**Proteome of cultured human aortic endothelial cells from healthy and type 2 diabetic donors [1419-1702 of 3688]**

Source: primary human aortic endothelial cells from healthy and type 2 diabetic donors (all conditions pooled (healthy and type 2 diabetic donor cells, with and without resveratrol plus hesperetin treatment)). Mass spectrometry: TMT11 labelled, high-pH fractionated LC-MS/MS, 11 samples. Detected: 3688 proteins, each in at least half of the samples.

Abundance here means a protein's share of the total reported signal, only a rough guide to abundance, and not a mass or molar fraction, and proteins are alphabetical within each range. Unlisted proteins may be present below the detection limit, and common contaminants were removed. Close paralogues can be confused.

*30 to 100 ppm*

| symbol | protein name |
| --- | --- |
| AAMDC | Mth938 domain-containing protein |
| ABHD10 | Palmitoyl-protein thioesterase ABHD10, mitochondrial |
| ABI1 | Abl interactor 1 |
| ACAA1 | 3-ketoacyl-CoA thiolase, peroxisomal |
| ACIN1 | Apoptotic chromatin condensation inducer in the nucleus |
| ACOT2 | Acyl-coenzyme A thioesterase 2, mitochondrial |
| ACOX1 | Peroxisomal acyl-coenzyme A oxidase 1 |
| ACSS2 | Acetyl-coenzyme A synthetase, cytoplasmic |
| ADD1 | Alpha-adducin |
| ADD3 | Gamma-adducin |
| ADGRL4 | Adhesion G protein-coupled receptor L4 |
| ADK | Adenosine kinase |
| ADSL | Adenylosuccinate lyase |
| AHCYL1/AHCYL2 | S-adenosylhomocysteine hydrolase-like protein 1 |
| AKT1 | RAC-alpha serine/threonine-protein kinase |
| ALDH16A1 | Aldehyde dehydrogenase family 16 member A1 |
| ALDH1B1 | Aldehyde dehydrogenase X, mitochondrial |
| ALDH4A1 | Delta-1-pyrroline-5-carboxylate dehydrogenase, mitochondrial |
| ALDH6A1 | Methylmalonate-semialdehyde/malonate-semialdehyde dehydrogenase [acylating], mitochondrial |
| ANO6 | Anoctamin-6 |
| AP2S1 | AP-2 complex subunit sigma |
| AP3M1 | AP-3 complex subunit mu-1 |
| APLP2 | Amyloid beta precursor like protein 2 |
| APOL2 | Apolipoprotein L2 |
| ARF5 | ADP-ribosylation factor 5 |
| ARFGAP1 | ADP-ribosylation factor GTPase-activating protein 1 |
| ARFGAP2 | ADP-ribosylation factor GTPase-activating protein 2 |
| ARL8A | ADP-ribosylation factor-like protein 8A |
| ARMT1 | Damage-control phosphatase ARMT1 |
| ASCC3 | Activating signal cointegrator 1 complex subunit 3 |
| ASL | Argininosuccinate lyase |
| ATP5F1E/ATP5F1EP2 | ATP synthase F(1) complex subunit epsilon, mitochondrial |
| ATP5ME | ATP synthase F(0) complex subunit e, mitochondrial |
| ATP5PF | ATP synthase peripheral stalk subunit F6, mitochondrial |
| ATP6V0D1 | V-type proton ATPase subunit d 1 |
| BAG6 | Large proline-rich protein BAG6 |
| BANF1 | Barrier-to-autointegration factor |
| BCL2L13 | Bcl-2-like protein 13 |
| BCLAF1 | Bcl-2-associated transcription factor 1 |
| BLVRB | Flavin reductase (NADPH) |
| BOLA2 | BolA-like protein 2 |
| BROX | BRO1 domain-containing protein BROX |
| BTF3L4 | Transcription factor BTF3 homolog 4 |
| CAMK2D | Calcium/calmodulin-dependent protein kinase type II subunit delta |
| CARM1 | Histone-arginine methyltransferase CARM1 |
| CCAR1 | Cell division cycle and apoptosis regulator protein 1 |
| CCDC6 | Coiled-coil domain-containing protein 6 |
| CD81 | CD81 antigen |
| CDC42BPA | Serine/threonine-protein kinase MRCK alpha |
| CDK1 | Cyclin-dependent kinase 1 |
| CHD4 | Chromodomain-helicase-DNA-binding protein 4 |
| CLEC14A | C-type lectin domain family 14 member A |
| CLIP1 | CAP-Gly domain-containing linker protein 1 |
| CMPK1 | UMP-CMP kinase |
| CNPY2 | Protein canopy homolog 2 |
| CNPY3 | Protein canopy homolog 3 |
| COL4A2 | Collagen alpha-2(IV) chain |
| COPE | Coatomer subunit epsilon |
| CORO7 | Coronin-7 |
| CRK | Adapter molecule crk |
| CSNK1A1/CSNK1A1L | Casein kinase I isoform alpha |
| CTSA | Lysosomal protective protein |
| CTTNBP2NL | CTTNBP2 N-terminal-like protein |
| CUL5 | Cullin-5 |
| CYB5R1 | NADH-cytochrome b5 reductase 1 |
| DAD1 | Dolichyl-diphosphooligosaccharide--protein glycosyltransferase subunit DAD1 |
| DCTN4 | Dynactin subunit 4 |
| DCXR | L-xylulose reductase |
| DDX21 | Nucleolar RNA helicase 2 |
| DDX6 | Probable ATP-dependent RNA helicase DDX6 |
| DEK | Protein DEK |
| DENR | Density-regulated protein |
| DKC1 | H/ACA ribonucleoprotein complex subunit DKC1 |
| DNAJA2 | DnaJ homolog subfamily A member 2 |
| DNAJB1 | DnaJ homolog subfamily B member 1 |
| DNAJC13 | DnaJ homolog subfamily C member 13 |
| DPM1 | Dolichol-phosphate mannosyltransferase subunit 1 |
| DUT | Deoxyuridine 5'-triphosphate nucleotidohydrolase, mitochondrial |
| ECH1 | Delta(3,5)-Delta(2,4)-dienoyl-CoA isomerase, mitochondrial |
| ECI1 | Enoyl-CoA delta isomerase 1, mitochondrial |
| EEF1E1 | Eukaryotic translation elongation factor 1 epsilon-1 |
| EFEMP1 | EGF-containing fibulin-like extracellular matrix protein 1 |
| EIF1 | Eukaryotic translation initiation factor 1 |
| EIF2AK2 | Interferon-induced, double-stranded RNA-activated protein kinase |
| EIF4A2 | Eukaryotic initiation factor 4A-II |
| EIF6 | Eukaryotic translation initiation factor 6 |
| EMC1 | ER membrane protein complex subunit 1 |
| EMD | Emerin |
| ENAH | Protein enabled homolog |
| ENOPH1 | Enolase-phosphatase E1 |
| ENSA | Alpha-endosulfine |
| EOGT | EGF domain-specific O-linked N-acetylglucosamine transferase |
| EPHB4 | Ephrin type-B receptor 4 |
| EPS15L1 | Epidermal growth factor receptor substrate 15-like 1 |
| ERC1 | ELKS/Rab6-interacting/CAST family member 1 |
| EXOC1 | Exocyst complex component 1 |
| EXOC2 | Exocyst complex component 2 |
| EXOC5 | Exocyst complex component 5 |
| EXOC7 | Exocyst complex component 7 |
| EXOC8 | Exocyst complex component 8 |
| FAF2 | FAS-associated factor 2 |
| FAM114A1 | Protein NOXP20 |
| FAM3C | Protein FAM3C |
| FARSA | Phenylalanine--tRNA ligase alpha subunit |
| FBL | rRNA 2'-O-methyltransferase fibrillarin |
| FEN1 | Flap endonuclease 1 |
| FKBP15 | FK506-binding protein 15 |
| FKBP2 | Peptidyl-prolyl cis-trans isomerase FKBP2 |
| FNBP1L | Formin-binding protein 1-like |
| FYCO1 | FYVE and coiled-coil domain-containing protein 1 |
| GALNT1 | Polypeptide N-acetylgalactosaminyltransferase 1 |
| GBP1 | Guanylate-binding protein 1 |
| GDF15 | Growth/differentiation factor 15 |
| GDI1 | Rab GDP dissociation inhibitor alpha |
| GGCT | Gamma-glutamylcyclotransferase |
| GIMAP7 | GTPase IMAP family member 7 |
| GIT2 | ARF GTPase-activating protein GIT2 |
| GMFG | Glia maturation factor gamma |
| GNA11 | Guanine nucleotide-binding protein subunit alpha-11 |
| GOLGA3 | Golgin subfamily A member 3 |
| GSDMD | Gasdermin-D |
| GSTM3 | Glutathione S-transferase Mu 3 |
| GTF2I | General transcription factor II-I |
| GUK1 | Guanylate kinase |
| H1-0 | Histone H1.0 |
| H2AZ2/H2AZ1 | Histone H2A.V |
| HACD3 | Very-long-chain (3R)-3-hydroxyacyl-CoA dehydratase 3 |
| HGS | Hepatocyte growth factor-regulated tyrosine kinase substrate |
| HIBADH | 3-hydroxyisobutyrate dehydrogenase, mitochondrial |
| HIBCH | 3-hydroxyisobutyryl-CoA hydrolase, mitochondrial |
| HOOK3 | Protein Hook homolog 3 |
| HPRT1 | Hypoxanthine-guanine phosphoribosyltransferase |
| HSP90AB4P | Putative heat shock protein HSP 90-beta 4 |
| HTATIP2 | Protein HTATIP2 |
| HTATSF1 | 17S U2 SnRNP complex component HTATSF1 |
| ILVBL | 2-hydroxyacyl-CoA lyase 2 |
| IMUP | Immortalization up-regulated protein |
| ISG15 | Ubiquitin-like protein ISG15 |
| IST1 | IST1 homolog |
| IVD | Isovaleryl-CoA dehydrogenase, mitochondrial |
| JPT1 | Jupiter microtubule associated homolog 1 |
| KGD4 | Alpha-ketoglutarate dehydrogenase component 4 |
| KPNA3 | Importin subunit alpha-4 |
| KRAS | GTPase KRas |
| LACTB | Serine beta-lactamase-like protein LACTB, mitochondrial |
| LBR | Delta(14)-sterol reductase LBR |
| LMF2 | Lipase maturation factor 2 |
| LOXL2 | Lysyl oxidase homolog 2 |
| LPCAT1 | Lysophosphatidylcholine acyltransferase 1 |
| LRPAP1 | Alpha-2-macroglobulin receptor-associated protein |
| LRRC8A | Volume-regulated anion channel subunit LRRC8A |
| LSM2 | U6 snRNA-associated Sm-like protein LSm2 |
| LZIC | Protein LZIC |
| MAPRE2 | Microtubule-associated protein RP/EB family member 2 |
| ME1 | NADP-dependent malic enzyme |
| MIA3 | Transport and Golgi organization protein 1 homolog |
| MID1/MID2 | E3 ubiquitin-protein ligase Midline-1 |
| MLEC | Malectin |
| MPZL1 | Myelin protein zero-like protein 1 |
| MRPS9 | Small ribosomal subunit protein uS9m |
| MT-CO2 | Cytochrome c oxidase subunit 2 |
| MVD | Diphosphomevalonate decarboxylase |
| MYBBP1A | Myb-binding protein 1A |
| NAE1 | NEDD8-activating enzyme E1 regulatory subunit |
| NAPG | Gamma-soluble NSF attachment protein |
| NCAPG | Condensin complex subunit 3 |
| NCBP1 | Nuclear cap-binding protein subunit 1 |
| NCEH1 | Neutral cholesterol ester hydrolase 1 |
| NCSTN | Nicastrin |
| NDUFA4 | Cytochrome c oxidase subunit NDUFA4 |
| NDUFAB1 | Acyl carrier protein, mitochondrial |
| NDUFS1 | NADH-ubiquinone oxidoreductase 75 kDa subunit, mitochondrial |
| NECAP2 | Adaptin ear-binding coat-associated protein 2 |
| NID2 | Nidogen-2 |
| NMT2 | Glycylpeptide N-tetradecanoyltransferase 2 |
| NPTN | Neuroplastin |
| NUP155 | Nuclear pore complex protein Nup155 |
| NUP214 | Nuclear pore complex protein Nup214 |
| NUP50 | Nuclear pore complex protein Nup50 |
| NUP58 | Nucleoporin p58/p45 |
| NUP98 | Nuclear pore complex protein Nup98-Nup96 |
| OCIAD1 | OCIA domain-containing protein 1 |
| OPA1 | Dynamin-like GTPase OPA1, mitochondrial |
| OSTF1 | Osteoclast-stimulating factor 1 |
| OXSR1 | Serine/threonine-protein kinase OSR1 |
| PBDC1 | Protein PBDC1 |
| PCBD1 | Pterin-4-alpha-carbinolamine dehydratase |
| PCYT2 | Ethanolamine-phosphate cytidylyltransferase |
| PDPR | Pyruvate dehydrogenase phosphatase regulatory subunit, mitochondrial |
| PEAK1 | Inactive tyrosine-protein kinase PEAK1 |
| PHLDB1 | Pleckstrin homology-like domain family B member 1 |
| PIGT | GPI-anchor transamidase component PIGT |
| PIK3C3 | Phosphatidylinositol 3-kinase catalytic subunit type 3 |
| PLD3 | 5'-3' exonuclease PLD3 |
| PLEKHO2 | Pleckstrin homology domain-containing family O member 2 |
| POSTN | Periostin |
| PROCR | Endothelial protein C receptor |
| PRPF19 | Pre-mRNA-processing factor 19 |
| PRPF3 | U4/U6 small nuclear ribonucleoprotein Prp3 |
| PRRC1 | Protein PRRC1 |
| PSAT1 | Phosphoserine aminotransferase |
| PSMB8 | Proteasome subunit beta type-8 |
| PSME3 | Proteasome activator complex subunit 3 |
| PTGES2 | Prostaglandin E synthase 2 |
| PTPN12 | Tyrosine-protein phosphatase non-receptor type 12 |
| PTPN23 | Tyrosine-protein phosphatase non-receptor type 23 |
| PTRHD1 | Putative peptidyl-tRNA hydrolase PTRHD1 |
| PYCR2 | Pyrroline-5-carboxylate reductase 2 |
| RABEP2 | Rab GTPase-binding effector protein 2 |
| RABGAP1 | Rab GTPase-activating protein 1 |
| RALY | RNA-binding protein Raly |
| RBM10 | RNA-binding protein 10 |
| RBM39 | RNA-binding protein 39 |
| RFTN1 | Raftlin |
| RHEB | GTP-binding protein Rheb |
| RMDN1 | Regulator of microtubule dynamics protein 1 |
| RNF121 | E3 ubiquitin ligase RNF121 |
| RPA2 | Replication protein A 32 kDa subunit |
| RRAGC | Ras-related GTP-binding protein C |
| RRAS | Ras-related protein R-Ras |
| RTCA | RNA 3'-terminal phosphate cyclase |
| RTN1 | Reticulon-1 |
| SART3 | Spliceosome associated factor 3, U4/U6 recycling protein |
| SCAMP3 | Secretory carrier-associated membrane protein 3 |
| SCARB1 | Scavenger receptor class B member 1 |
| SEC11A | Signal peptidase complex catalytic subunit SEC11A |
| SFXN1 | Sideroflexin-1 |
| SIRPA | Tyrosine-protein phosphatase non-receptor type substrate 1 |
| SKIC8 | Superkiller complex protein 8 |
| SLC17A5 | Sialin |
| SLC25A1 | Tricarboxylate transport protein, mitochondrial |
| SLC25A24 | Mitochondrial adenyl nucleotide antiporter SLC25A24 |
| SMARCC2 | SWI/SNF complex subunit SMARCC2 |
| SNRK | SNF-related serine/threonine-protein kinase |
| SNRNP40 | U5 small nuclear ribonucleoprotein 40 kDa protein |
| SNRPA1 | U2 small nuclear ribonucleoprotein A' |
| SNRPB2 | U2 small nuclear ribonucleoprotein B'' |
| SNX12 | Sorting nexin-12 |
| SP100 | Nuclear autoantigen Sp-100 |
| SPTLC2 | Serine palmitoyltransferase 2 |
| SQSTM1 | Sequestosome-1 |
| STIM1 | Stromal interaction molecule 1 |
| STOML2 | Stomatin-like protein 2, mitochondrial |
| STXBP2 | Syntaxin-binding protein 2 |
| STXBP3 | Syntaxin-binding protein 3 |
| SYNGR2 | Synaptogyrin-2 |
| SYNM | Synemin |
| SYTL4 | Synaptotagmin-like protein 4 |
| TANC1 | Protein TANC1 |
| TARDBP | TAR DNA-binding protein 43 |
| TCEA1 | Transcription elongation factor A protein 1 |
| TES | Testin |
| TM9SF2 | Transmembrane 9 superfamily member 2 |
| TMEM165 | Putative divalent cation/proton antiporter TMEM165 |
| TMPO | Lamina-associated polypeptide 2, isoform alpha |
| TNPO2 | Transportin-2 |
| TOMM70 | Mitochondrial import receptor subunit TOM70 |
| TOR1AIP2 | Torsin-1A-interacting protein 2 |
| TPRG1L | Tumor protein p63-regulated gene 1-like protein |
| TRA2B | Transformer-2 protein homolog beta |
| TRIM47 | E3 ubiquitin-protein ligase TRIM47 |
| TRIR | Telomerase RNA component interacting RNase |
| TRMT10C | tRNA methyltransferase 10 homolog C |
| TSFM | Elongation factor Ts, mitochondrial |
| TSG101 | Tumor susceptibility gene 101 protein |
| TSPAN3 | Tetraspanin-3 |
| TST | Thiosulfate sulfurtransferase |
| TUBB8/TUBB8B | Tubulin beta-8 chain |
| TWF1 | Twinfilin-1 |
| UAP1 | UDP-N-acetylhexosamine pyrophosphorylase |
| UBA3 | NEDD8-activating enzyme E1 catalytic subunit |
| UBE2H | Ubiquitin-conjugating enzyme E2 H |
| UBE2M | NEDD8-conjugating enzyme Ubc12 |
| UFM1 | Ubiquitin-fold modifier 1 |
| UNC45A | Protein unc-45 homolog A |
| VAC14 | Protein VAC14 homolog |
| WASHC4 | WASH complex subunit 4 |
| WASHC5 | WASH complex subunit 5 |
| WDR82 | WD repeat-containing protein 82 |
| XPOT | Exportin-T |
| YBX3 | Y-box-binding protein 3 |
| ZNF185 | Zinc finger protein 185 |
| ZNF207 | BUB3-interacting and GLEBS motif-containing protein ZNF207 |
| ZW10 | Centromere/kinetochore protein zw10 homolog |